Positive-mode lipids of 12-month-old wild-type male mouse liver (Alb-Cre controls)

Livers from 12-month-old male albumin-Cre mice with intact Sart1 were snap frozen, extracted with MTBE and profiled by reversed-phase LC-MS in positive ion mode. They serve as age-matched controls for mice with hepatocyte-specific loss of SART1, a protein needed for spliceosome assembly, which develop steatosis and liver cancer. Positive mode mostly reports triacylglycerols, cholesteryl esters, diacylglycerols, sphingomyelins and acylcarnitines.

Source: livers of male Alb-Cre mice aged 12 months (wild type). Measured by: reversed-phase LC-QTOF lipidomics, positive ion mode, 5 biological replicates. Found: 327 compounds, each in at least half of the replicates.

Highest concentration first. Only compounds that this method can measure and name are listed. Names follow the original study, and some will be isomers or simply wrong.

1. TG 16:0_18:1_18:2
2. TG 16:0_18:1_18:1
3. TG 16:1_18:1_18:2
4. TG 16:0_16:1_18:1
5. TG 16:0_16:1_18:2
6. TG 16:0_18:1_20:2
7. TG 18:1_18:1_18:2
8. CE 18:1
9. TG 18:1_18:2_18:2
10. TG 16:0_16:0_18:1
11. TG 16:0_18:1_20:1
12. TG 14:0_16:1_18:1
13. TG 16:0_18:2_18:3
14. TG 16:0_18:1_20:4
15. TG 16:1_16:1_18:2
16. CE 20:4
17. CE 20:5
18. CE 22:6
19. TG 18:1_18:1_20:4
20. TG 16:0_18:0_18:1
21. TG 14:0_16:0_18:1
22. TG 16:0_18:2_20:4
23. TG 16:1_18:1_22:5
24. TG 18:1_18:1_20:1
25. TG 18:1_18:2_20:2
26. TG 18:1_18:2_20:1
27. TG 16:0_18:2_22:6
28. TG 18:1_18:2_18:3
29. TG 16:0_17:1_18:1
30. TG 16:0_18:2_22:5
31. TG 14:0_16:1_18:2
32. TG 17:1_18:1_18:1
33. TG 16:1_17:1_18:1
34. TG 16:0_18:2_20:5
35. CE 18:2
36. TG 17:0_18:1_18:1
37. TG 18:1_18:1_22:6
38. TG 18:1_18:2_22:6
39. TG 56:8
40. TG 16:0_18:1_22:1
41. LPC 18:0
42. TG 16:0_18:1_20:0
43. SM 40:1;O2
44. SM 42:2;O2
45. TG 18:1_18:1_22:4
46. TG 16:0_16:0_22:6
47. TG 14:0_16:0_16:1
48. TG 17:1_18:1_18:2
49. TG 16:1_18:2_22:6
50. DG 16:1_18:1
51. DG 16:0_18:1
52. LPC 16:0
53. TG 16:0_16:1_17:1
54. TG 18:2_18:2_18:3
55. DG 18:1_18:1
56. TG 16:1_16:1_18:3
57. TG 18:2_18:2_20:5
58. TG 18:1_20:1_20:3
59. CAR 22:2
60. CE 15:1
61. CAR 18:0;O
62. TG 15:0_16:0_18:1
63. DG 18:1_18:2
64. SM 34:1;O2
65. TG 14:1_16:0_16:1
66. TG 16:0_17:0_18:1
67. TG 18:1_20:1_20:1
68. TG 17:1_18:1_20:1
69. TG 14:0_18:2_22:6
70. LPC 18:1
71. TG 16:1_17:1_18:2
72. TG 18:1_18:2_22:1
73. TG 18:2_18:2_22:6
74. SM 42:1;O2
75. DG 16:0_22:6
76. CAR 20:3
77. LPC 20:4
78. CAR 16:1;O
79. CAR 20:2
80. CAR 16:0;O
81. TG 16:0_20:4_22:6
82. CAR 22:6
83. CAR 6:0
84. TG 17:1_18:1_20:2
85. LPC 18:2
86. TG 17:1_18:2_18:2
87. TG 16:0_18:1_22:0
88. SM 44:4;O2
89. CAR 8:0
90. TG 15:0_16:1_18:2
91. TG 18:1_20:4_22:6
92. LPC 22:6
93. TG 16:0_18:1_24:1
94. TG 14:0_16:0_18:0
95. SM 41:1;O2
96. TG 16:0_18:0_18:0
97. TG 16:0_22:6_22:6
98. TG 16:0_18:1_18:2;O
99. CAR 14:1;O
100. TG 18:1_20:2_22:6
101. TG 60:9
102. DG 16:0_20:4
103. TG 14:0_16:0_22:6
104. TG 17:0_18:1_20:1
105. TG 16:0_16:0_18:0
106. TG 16:0_22:4_22:6
107. SM 38:1;O2
108. SM 42:3;O2
109. TG 14:1_16:1_18:2
110. DG 16:1_18:2
111. CAR 18:3
112. CAR 19:1
113. CAR 12:1
114. CAR 10:0
115. TG 17:1_18:2_20:2
116. TG 18:1_20:3_22:4
117. TG 17:1_18:1_20:4
118. CAR 12:0;O
119. TG 14:0_16:0_16:0
120. TG 18:2_18:3_22:6
121. TG 14:0_14:0_20:4
122. CAR 16:2
123. TG 14:0_18:2_20:5
124. DG 16:0_16:1
125. DG 18:1_20:4
126. TG 18:1_20:1_22:6
127. TG 10:0_16:0_18:2
128. TG 18:2_18:2_20:2;O3
129. TG 12:0_16:1_18:2
130. TG 14:0_18:2_18:4
131. TG 18:1_20:1_22:4
132. CAR 18:1
133. CAR 12:0;O2 or CAR 14:0;O
134. TG 16:0_20:5_22:6
135. TG 50:2
136. DG 18:0_20:4
137. CAR 14:2
138. TG 14:0_16:1_22:6
139. TG 16:1_18:3_22:6
140. TG 18:1_18:1_18:1;O
141. TG 10:0_16:0_18:1
142. TG 15:0_16:0_16:1
143. SM 36:1;O2
144. CAR 10:2
145. CAR 12:0
146. TG 16:0_18:1_19:0
147. TG 16:0_18:1_18:1;O
148. SM 43:4;O2
149. CAR 20:5
150. SM 40:2;O2
151. DG 18:2_18:2
152. TG 15:0_18:1_22:6
153. TG 14:0_16:1_17:1
154. TG 17:1_18:2_20:4
155. TG 18:1_20:1_22:1
156. SM 36:4;O2
157. CAR 5:0;O
158. TG 17:0_18:1_20:4
159. SM 39:1;O2
160. TG 18:1_18:1_18:2;O
161. LPC 16:1
162. TG 18:1_20:1_22:3
163. SM 41:2;O2
164. DG 18:1_22:6
165. TG 16:0_18:1_8:0
166. TG 17:1_18:2_18:3
167. CAR 18:0
168. TG 18:1_18:2_21:0
169. TG 16:1_17:2_18:2
170. TG 56:10
171. CAR 16:0
172. TG 54:4
173. TG 16:1_22:6_22:6
174. DG 18:1_20:1
175. TG 18:1_18:2_24:1
176. TG 18:1_19:0_20:3
177. TG 17:1_18:1_22:6
178. TG 14:0_16:1_18:4
179. TG 18:2_22:4_22:6
180. TG 18:1_22:6_22:6
181. TG 18:1_22:4_22:6
182. TG 15:1_16:1_18:2
183. TG 17:0_18:1_22:5
184. DG 18:2_20:1
185. TG 16:0_18:1_18:3;O
186. TG 16:0_18:2_18:2;O
187. TG 15:0_18:2_22:6
188. TG 18:2_22:6_22:6
189. TG O-18:0_16:0_18:2
190. TG 18:0_20:4_22:6
191. TG 18:1_18:1_21:0
192. LPC 20:2
193. DG 18:2_20:2
194. TG 14:0_18:3_22:6
195. TG 17:0_18:1_22:6
196. TG 16:0_18:2_9:0;CHO
197. TG 16:0_18:1_24:0
198. LPC 20:1
199. TG 16:0_18:1_22:6;O
200. CAR 18:2
201. TG 17:1_18:1_22:3
202. TG 16:0_18:1_9:0;CHO
203. TG 18:1_18:1_18:3;O
204. TG 17:1_18:2_22:6
205. TG 13:0_16:1_18:2
206. SM 33:1;O2
207. TG 18:1_18:2_18:2;O
208. CAR 20:0
209. CAR 22:5
210. TG 18:1_22:4_22:5
211. Sphingosine
212. BMP 18:1_22:6
213. TG O-18:1_16:0_18:2
214. LPC 20:0
215. BMP 18:2_22:6
216. TG 18:1_18:1_24:0
217. DG 14:0_18:2
218. TG O-18:0_18:1_18:2
219. TG O-16:0_16:0_22:4
220. SM 37:1;O2
221. TG O-16:0_16:0_18:1
222. DG 18:2_22:4
223. TG 10:0_16:0_20:4
224. CAR 16:1
225. TG 15:0_16:0_22:6
226. SM 34:0;O2
227. TG 16:0_18:2_22:6;O
228. TG 14:0_15:1_16:1
229. TG O-18:0_18:1_20:4
230. LPC 19:0
231. TG 16:0_18:2_8:0
232. BMP 22:6_22:6
233. DG 16:1_22:6
234. TG O-20:1_16:0_18:1
235. TG 50:3
236. SM 34:2;O2
237. LPC 17:0
238. TG 18:1_22:1_22:4
239. TG 18:1_18:2_23:0
240. TG O-18:0_16:0_18:1
241. TG O-16:0_16:0_18:2
242. DG 18:0_22:6
243. CAR 22:0
244. LPC 22:5
245. TG O-20:1_18:1_18:2
246. TG 16:0_18:1_23:0
247. TG 14:0_22:6_22:6
248. CAR 18:1;O
249. TG 18:1_18:2_8:0
250. TG 18:1_18:1_23:0
251. SM 36:2;O2
252. DG 18:1_22:5
253. TG O-20:0_18:1_18:2
254. TG 12:0_12:1_16:0
255. TG 18:2_18:2_23:0
256. DG 18:1_22:4
257. SM 35:4;O2
258. TG 12:1_16:0_22:6
259. TG 62:5
260. SM 40:0;O2
261. DG 17:1_18:1
262. DG 18:2_22:6
263. TG O-20:0_16:0_18:1
264. SM 35:1;O2
265. TG 16:1_18:2_8:0
266. TG 10:0_18:2_18:2
267. TG 18:1_20:3_24:0
268. SM 43:1;O2
269. DG 16:1_20:4
270. TG 20:2_22:6_22:6
271. DG 20:1_20:4
272. DG 16:0_17:1
273. DG 18:2_18:3
274. TG O-18:0_18:1_20:1
275. TG 16:0_18:1_26:0
276. TG 16:0_22:6_8:0
277. TG 16:1_18:2_16:1;O
278. TG 59:9
279. TG 15:2_16:0_22:6
280. BMP 22:5_22:6
281. DG 16:2_18:2
282. TG 16:0_20:4_8:0
283. TG O-16:1_18:1_18:2
284. DG 18:1_24:6
285. TG 55:9
286. CAR 14:0
287. TG O-18:0_18:0_22:4
288. DG 18:1_24:5
289. CAR 14:1
290. LPC 18:3
291. TG 20:1_22:5_22:6
292. TG 20:4_22:6_22:6
293. SM 43:2;O2
294. LPC 22:0
295. DG 15:0_18:2
296. TG 18:1_18:1_26:0
297. TG 16:0_18:1_8:0;CHO
298. TG O-18:0_16:0_18:0
299. DG 17:0_18:1
300. DG 17:1_18:2
301. SM 42:0;O2
302. SM 32:1;O2
303. TG O-20:0_18:1_20:1
304. DG 18:1_22:3
305. TG O-20:0_16:0_20:1
306. TG 16:0_18:1_25:0
307. SM 36:0;O2
308. SM 38:0;O2
309. DG 18:1_22:1
310. DG 18:2_22:1
311. DG 18:2_19:0
312. DG 18:2_24:6
313. TG 18:1_18:1_25:0
314. CAR 18:2;O
315. TG O-20:0_18:0_22:4
316. LPC 22:1
317. DG 20:4_22:6
318. DG 17:0_22:6
319. TG 22:4_22:6_22:6
320. DG 17:0_20:4
321. TG O-20:1_20:1_20:1
322. DG 20:3_22:6
323. DG 18:1_24:4
324. DG 18:1_19:0
325. DG 15:0_20:4
326. DG 18:1_24:1
327. SM 42:4;O2

The top of the list is dominated by triacylglycerols carrying C16 and C18 chains such as 16:0/18:1/18:2 and 16:0/18:1/18:1, with cholesteryl oleate the most prominent sterol ester.